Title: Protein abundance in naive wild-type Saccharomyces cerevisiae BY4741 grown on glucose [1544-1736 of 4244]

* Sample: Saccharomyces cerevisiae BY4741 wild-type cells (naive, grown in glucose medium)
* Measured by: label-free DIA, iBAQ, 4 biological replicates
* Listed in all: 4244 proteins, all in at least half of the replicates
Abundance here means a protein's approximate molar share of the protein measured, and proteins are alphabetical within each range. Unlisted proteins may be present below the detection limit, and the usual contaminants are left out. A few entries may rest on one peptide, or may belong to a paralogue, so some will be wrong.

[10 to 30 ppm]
* mRNA cap guanine-N(7) methyltransferase (ABD1)
* ATPase family gene 2 protein (AFG2)
* Altered inheritance of mitochondria protein 21 (AIM21)
* Altered inheritance of mitochondria protein 41, mitochondrial (AIM41)
* Palmitoyltransferase AKR1 (AKR1)
* Mannan polymerase II complex ANP1 subunit (ANP1)
* AP-3 complex subunit mu (APM3)
* Aromatic amino acid aminotransferase 2 (ARO9)
* Actin-related protein 4 (ARP4)
* Actin-related protein 5 (ARP5)
* Protein ATP11, mitochondrial (ATP11)
* ATP synthase subunit H, mitochondrial (ATP14)
* ATP synthase subunit f, mitochondrial (ATP17)
* Copper chaperone ATX1 (ATX1)
* Protein BCH1 (BCH1)
* Ribosome biogenesis protein BMS1 (BMS1)
* Binder of USO1 and GRH1 protein 1 (BUG1)
* Protein CCC1 (CCC1)
* CCR4-Not complex 3'-5'-exoribonuclease subunit Ccr4 (CCR4)
* Covalently-linked cell wall protein 12 (CCW12)
* Cell division control protein 1 (CDC1)
* Cell division control protein 53 (CDC53)
* Thymidylate kinase (CDC8)
* mRNA-capping enzyme subunit beta (CET1)
* EKC/KEOPS complex subunit CGI121 (CGI121)
* Citrate synthase, peroxisomal (CIT2)
* Casein kinase II subunit alpha (CKA1)
* Calcium/calmodulin-dependent protein kinase II (CMK2)
* Serine/threonine-protein phosphatase 2B catalytic subunit A2 (CMP2)
* Calcineurin subunit B (CNB1)
* Protein CASP (COY1)
* Congo red hypersensitive protein 1 (CRH1)
* Cytochrome c1, heme protein, mitochondrial (CYT1)
* ATP-dependent RNA helicase DBP6 (DBP6)
* ATP-dependent RNA helicase DBP8 (DBP8)
* mRNA-decapping enzyme subunit 1 (DCP1)
* m7GpppN-mRNA hydrolase (DCP2)
* DNA damage-inducible protein 1 (DDI1)
* Protein DOA1 (DOA1)
* 2-(3-amino-3-carboxypropyl)histidine synthase subunit 2 (DPH2)
* Protein ECM19 (ECM19)
* Enhancer of mRNA-decapping protein 3 (EDC3)
* Delta(14)-sterol reductase ERG24 (ERG24)
* ER-derived vesicles protein ERV41 (ERV41)
* rRNA-processing protein FCF2 (FCF2)
* Iron transport multicopper oxidase FET5 (FET5)
* Putative redox protein FMP46, mitochondrial (FMP46)
* Folic acid synthesis protein FOL1 (FOL1)
* Glutathione-specific gamma-glutamylcyclotransferase (GCG1)
* Aminomethyltransferase, mitochondrial (GCV1)
* mRNA transport factor GFD1 (GFD1)
* Mitochondrial GTP/GDP carrier protein 1 (GGC1)
* Glyoxalase I (GLO1)
* Glyoxylate reductase 1 (GOR1)
* Phosphoglycerate mutase 3 (GPM3)
* Glutaredoxin-8 (GRX8)
* Glutamate--cysteine ligase (GSH1)
* Uroporphyrinogen-III synthase (HEM4)
* 3-hydroxy-3-methylglutaryl-coenzyme A reductase 1 (HMG1)
* Putative glycosyltransferase HOC1 (HOC1)
* Casein kinase I homolog HRR25 (HRR25)
* Ino eighty subunit 4 (IES4)
* Golgin IMH1 (IMH1)
* Polyphosphatidylinositol phosphatase INP53 (INP53)
* IMP-specific 5'-nucleotidase 1 (ISN1)
* ISWI chromatin-remodeling complex ATPase ISW1 (ISW1)
* Cell wall synthesis protein KRE9 (KRE9)
* Protein KTI12 (KTI12)
* Chromatin structure-remodeling complex protein RSC14 (LDB7)
* Heat shock protein 70 homolog LHS1 (LHS1)
* LSM2-LSM8 complex subunit LSM8 (LSM8)
* Protein LTV1 (LTV1)
* Mitochondrial-processing peptidase subunit alpha (MAS2)
* DNA replication licensing factor MCM4 (MCM4)
* DNA replication licensing factor MCM6 (MCM6)
* Protein MEH1 (MEH1)
* Folylpolyglutamate synthase (MET7)
* Large ribosomal subunit protein mL67 (MHR1)
* MICOS complex subunit MIC19 (MIC19)
* Probable alpha-1,6-mannosyltransferase MNN10 (MNN10)
* General negative regulator of transcription subunit 4 (MOT2)
* Large ribosomal subunit protein uL1m (MRPL1)
* Small ribosomal subunit protein uS8m (MRPS8)
* Rab proteins geranylgeranyltransferase component A (MRS6)
* Cytoplasmic tRNA 2-thiolation protein 2 (NCS2)
* Nicotinamide/nicotinic acid mononucleotide adenylyltransferase 1 (NMA1)
* Nucleolar protein 19 (NOP19)
* General negative regulator of transcription subunit 5 (NOT5)
* Nuclear protein localization protein 4 (NPL4)
* Mitochondrial nuclease (NUC1)
* Nucleoporin NUP159 (NUP159)
* Nucleus-vacuole junction protein 2 (NVJ2)
* Fumarate reductase 2 (OSM1)
* 5-oxoprolinase (OXP1)
* Protein PAL1 (PAL1)
* Poly(A) polymerase (PAP1)
* Vacuolar protein sorting/targeting protein VPS10 (PEP1)
* Peroxisomal membrane protein PMP27 (PEX11)
* Vacuolar membrane protease (PFF1)
* Probable prephenate dehydratase (PHA2)
* Phosphate system positive regulatory protein PHO4 (PHO4)
* Cyclin-dependent protein kinase PHO85 (PHO85)
* Non-selective voltage-gated ion channel 2 (POR2)
* NADH kinase POS5, mitochondrial (POS5)
* U1 small nuclear ribonucleoprotein component PRP42 (PRP42)
* Ribose-phosphate pyrophosphokinase 2 (PRS2)
* Cell wall mannoprotein PST1 (PST1)
* Protein phosphatase 2C homolog 7, mitochondrial (PTC7)
* mRNA-binding protein PUF3 (PUF3)
* Pumilio homology domain family member 4 (PUF4)
* Cytochrome b-c1 complex subunit 6, mitochondrial (QCR6)
* DNA repair protein RAD2 (RAD2)
* DNA repair protein RAD51 (RAD51)
* Decapping nuclease RAI1 (RAI1)
* Pre-mRNA-splicing factor RDS3 (RDS3)
* mRNA 3'-end-processing protein RNA14 (RNA14)
* mRNA 3'-end-processing protein RNA15 (RNA15)
* DNA-directed RNA polymerase III subunit RPC4 (RPC53)
* DNA-directed RNA polymerase III subunit RPC3 (RPC82)
* DNA-directed RNA polymerase III subunit RPC1 (RPO31)
* Ribosomal RNA-processing protein 14 (RRP14)
* Exosome complex component RRP43 (RRP43)
* 25S rRNA (adenine(645)-N(1))-methyltransferase (RRP8)
* Chromatin structure-remodeling complex protein RSC6 (RSC6)
* Chromatin structure-remodeling complex subunit RSC9 (RSC9)
* Small ribosomal subunit protein uS19m (RSM19)
* RNA polymerase-associated protein RTF1 (RTF1)
* Histone chaperone RTT106 (RTT106)
* Protein SAP1 (SAP1)
* Serine/threonine-protein kinase SCH9 (SCH9)
* Ceramide very long chain fatty acid hydroxylase SCS7 (SCS7)
* Succinate dehydrogenase assembly factor 4, mitochondrial (SDH8)
* Translocation protein SEC62 (SEC62)
* Integral membrane protein SED5 (SED5)
* SED5-binding protein 2 (SFB2)
* SAGA complex subunit SGF29 (SGF29)
* Protein SGT1 (SGT1)
* SWI5-dependent HO expression protein 3 (SHE3)
* Exosome complex component SKI6 (SKI6)
* Antiviral protein SKI8 (SKI8)
* Protein SMY2 (SMY2)
* Carbon catabolite-derepressing protein kinase (SNF1)
* S-adenosylmethionine decarboxylase proenzyme (SPE2)
* TATA-box-binding protein (SPT15)
* Protein STB3 (STB3)
* A-factor-processing enzyme (STE23)
* Guanine nucleotide-binding protein subunit beta (STE4)
* ATPase-stabilizing factor 15 kDa protein (STF2)
* Dolichyl-diphosphooligosaccharide--protein glycosyltransferase subunit STT3 (STT3)
* V-type proton ATPase subunit a, Golgi isoform (STV1)
* Styryl dye vacuolar localization protein 3 (SVL3)
* SMY2 homolog 2 (SYH1)
* tRNA threonylcarbamoyladenosine dehydratase 2 (TCD2)
* Serine/threonine-protein kinase TDA1 (TDA1)
* Transcription factor tau 55 kDa subunit (TFC7)
* Transcription initiation factor IIF subunit alpha (TFG1)
* Transcription initiation factor IIF subunit beta (TFG2)
* Hydroxymethylpyrimidine/phosphomethylpyrimidine kinase THI20 (THI20)
* tRNA (guanine(9)-N1)-methyltransferase (TRM10)
* tRNA (guanosine(18)-2'-O)-methyltransferase (TRM3)
* tRNA (uracil-O(2)-)-methyltransferase (TRM44)
* Anthranilate phosphoribosyltransferase (TRP4)
* 3-ketodihydrosphingosine reductase TSC10 (TSC10)
* Very-long-chain enoyl-CoA reductase (TSC13)
* Pre-rRNA-processing protein TSR2 (TSR2)
* Golgi apparatus membrane protein TVP23 (TVP23)
* Transposon Ty1-DR3 Gag-Pol polyprotein (TY1B-DR3)
* Ubiquitin-activating enzyme E1-like (UBA2)
* Adenylyltransferase and sulfurtransferase UBA4 (UBA4)
* UBX domain-containing protein 4 (UBX4)
* U3 small nucleolar RNA-associated protein 10 (UTP10)
* U3 small nucleolar RNA-associated protein 18 (UTP18)
* U3 small nucleolar RNA-associated protein 21 (UTP21)
* U3 small nucleolar RNA-associated protein 25 (UTP25)
* U3 small nucleolar RNA-associated protein 5 (UTP5)
* Verprolin (VRP1)
* Protein WHI3 (WHI3)
* Uncharacterized protein YBR053C (YBR053C)
* Uncharacterized glycosyl hydrolase YBR056W (YBR056W)
* Casein kinase I homolog 3 (YCK3)
* Uncharacterized protein YER034W (YER034W)
* Uncharacterized protein YGR266W (YGR266W)
* MIP18 family protein YHR122W (YHR122W)
* Putative zinc metalloproteinase YIL108W (YIL108W)
* Protein YIM1 (YIM1)
* Free methionine-R-sulfoxide reductase (YKL069W)
* Mitochondrial hydrolase YKR070W (YKR070W)
* Mitochondrial inner membrane i-AAA protease supercomplex subunit YME1 (YME1)
* Alpha-ketoglutarate dehydrogenase subunit 4, mitochondrial (YMR31)
* Uncharacterized protein YPL067C (YPL067C)
* Uncharacterized TLC domain-containing protein YPR114W (YPR114W)
* RDS3 complex subunit 10 (YSF3)
* Probable quinone oxidoreductase (ZTA1)